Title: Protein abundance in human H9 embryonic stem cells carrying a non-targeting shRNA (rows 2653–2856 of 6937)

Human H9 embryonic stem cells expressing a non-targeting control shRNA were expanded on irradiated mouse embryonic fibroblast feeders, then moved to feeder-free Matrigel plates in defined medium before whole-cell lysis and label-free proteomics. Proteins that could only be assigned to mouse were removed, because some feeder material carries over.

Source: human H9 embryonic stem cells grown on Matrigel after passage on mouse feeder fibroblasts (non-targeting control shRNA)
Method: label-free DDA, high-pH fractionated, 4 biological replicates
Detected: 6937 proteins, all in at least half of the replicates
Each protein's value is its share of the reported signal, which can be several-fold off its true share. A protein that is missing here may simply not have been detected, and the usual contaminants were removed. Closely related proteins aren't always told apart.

Cdipt: 51 ppm; YWHAH: 51 ppm; USP15: 51 ppm; PPIL2: 51 ppm; AAR2: 51 ppm; ZSWIM9: 51 ppm, seen in 3 of 4; IPO8: 51 ppm; THUMPD3: 51 ppm; SYAP1: 51 ppm; MTFP1: 51 ppm.
FAM120A: 51 ppm; FYTTD1: 51 ppm; COASY: 51 ppm; PTBP3: 51 ppm; MCM3AP: 51 ppm; MED24: 51 ppm; EXOC6B: 51 ppm; MPG: 51 ppm; POLR3B: 51 ppm; PALLD: 51 ppm.
BRMS1: 51 ppm, seen in 3 of 4; PIN1: 51 ppm; CC2D1A: 50 ppm; NUDT9: 50 ppm; PRDM14: 50 ppm; CEP170: 50 ppm; ACY1: 50 ppm; GMFB: 50 ppm; OS9: 50 ppm; UBA5: 50 ppm.
Dtd1: 50 ppm; HPF1: 50 ppm; STX8: 50 ppm; CLP1: 50 ppm; Ube2h: 50 ppm; Ap2s1: 50 ppm; CCDC88A: 50 ppm; KEAP1: 50 ppm; ZBTB10: 50 ppm; TERF1: 50 ppm.
RCC1L: 50 ppm; DRAP1: 50 ppm; SPECC1L: 50 ppm; STX6: 50 ppm; DIABLO: 50 ppm; GOLIM4: 50 ppm; ZFC3H1: 50 ppm; STX5: 50 ppm; TFB2M: 50 ppm; UCK2: 50 ppm.
GLA: 50 ppm; HLA-A: 50 ppm; CLU: 50 ppm; SLC39A7: 50 ppm; DMAP1: 50 ppm; Ppp4c: 50 ppm; HSD11B2: 50 ppm; Rpl36a: 50 ppm; Eed: 50 ppm; AP1S2: 50 ppm.
SAP30BP: 49 ppm; PMS1: 49 ppm; NF1: 49 ppm; FHOD1: 49 ppm; BPNT1: 49 ppm; TRAPPC8: 49 ppm; DSC2: 49 ppm; ARPC1B: 49 ppm; INPP5F: 49 ppm; CAMSAP3: 49 ppm.
NAV1: 49 ppm; TMA7: 49 ppm; PTPRG: 49 ppm; SLC4A2: 49 ppm; COA7: 49 ppm; TIMMDC1: 49 ppm; ERCC3: 49 ppm; NRBP1: 49 ppm; BECN1: 49 ppm; TUBB6: 49 ppm.
IGFBP2: 49 ppm; PLBD2: 49 ppm; CORO7: 49 ppm; ZSCAN2: 49 ppm; MCAT: 49 ppm; MAN2B1: 49 ppm; ARHGEF1: 49 ppm; ITPR3: 49 ppm; INTS11: 49 ppm; LIN28B: 49 ppm.
DCXR: 49 ppm; ZNF318: 49 ppm; MBOAT7: 49 ppm; BRD7: 49 ppm; ATXN2: 49 ppm; RAD23A: 49 ppm; CENPVL2/CENPVL1/CENPVL3: 49 ppm; PPIE: 48 ppm; PARD6B: 48 ppm; PRR12: 48 ppm.
CHMP1A: 48 ppm; C6orf132: 48 ppm; HSDL1: 48 ppm; EXOC5: 48 ppm; NECTIN2: 48 ppm; RCOR1: 48 ppm; SCP2: 48 ppm; PPM1A: 48 ppm; CRNKL1: 48 ppm; REXO4: 48 ppm.
EIF2S1: 48 ppm; EXOC8: 48 ppm; CGGBP1: 48 ppm; INTS13: 48 ppm; ERCC6L: 48 ppm; SLMAP: 48 ppm; GSK3A: 48 ppm; SEL1L: 48 ppm; BIRC6: 48 ppm; SYNJ2BP: 48 ppm.
CHMP1B: 48 ppm; NFYC: 48 ppm; ERO1A: 48 ppm; PHAX: 48 ppm; ANOS1: 48 ppm; ZNF217: 48 ppm; GGA2: 48 ppm; CHAF1B: 47 ppm; OSBPL9: 47 ppm; TIMM29: 47 ppm.
UBFD1: 47 ppm; LTN1: 47 ppm; ZNF516: 47 ppm; EPHA2: 47 ppm; PGM3: 47 ppm; BRD1: 47 ppm; KATNB1: 47 ppm; IRF2BP1: 47 ppm; PPP4R1: 47 ppm; MAGOHB: 47 ppm.
CAAP1: 47 ppm; KMT2B: 47 ppm; AKAP9: 47 ppm; Rnf2: 47 ppm; PRKAR1A: 47 ppm; HIP1: 47 ppm; PIGK: 47 ppm; GOLGA3: 47 ppm; PEX1: 47 ppm; POFUT1: 47 ppm.
SRFBP1: 47 ppm; PRSS8: 47 ppm; TRIP12: 47 ppm; MPHOSPH10: 47 ppm; GTF2E1: 47 ppm; RAB11FIP1: 47 ppm; TOM1: 47 ppm; MRPS21: 47 ppm; ECSIT: 47 ppm; MAPK14: 46 ppm.
CDCA5: 46 ppm; TP53I3: 46 ppm; RPA2: 46 ppm; M6PR: 46 ppm; SHMT1: 46 ppm; COTL1: 46 ppm; SLC44A2: 46 ppm; CHID1: 46 ppm; GPATCH8: 46 ppm; SYNGR2: 46 ppm.
RAB23: 46 ppm; NUDCD3: 46 ppm; GAA: 46 ppm; PLXNA1: 46 ppm; CDK5: 46 ppm; POLR1F: 46 ppm; SDCBP: 46 ppm; SDF2L1: 46 ppm; COG1: 46 ppm; STRN3: 46 ppm.
LDAH: 46 ppm; IMPA1: 46 ppm; B3GNT7: 46 ppm; ARPC3: 46 ppm; PLOD1: 46 ppm; TAF4: 46 ppm; PAK1: 46 ppm; Dcaf7: 46 ppm; TDRKH: 46 ppm; NTMT1: 46 ppm.
VCAN: 46 ppm; EIF4G3: 46 ppm; AGPAT5: 46 ppm; PRPF38A: 46 ppm; ARHGEF16: 45 ppm; SNRNP200: 45 ppm; PPIL3: 45 ppm; RNASEH2A: 45 ppm; ATP2C1: 45 ppm; ATL3: 45 ppm.
Sumo2: 45 ppm; LCMT1: 45 ppm; PHF8: 45 ppm; DNAJC16: 45 ppm.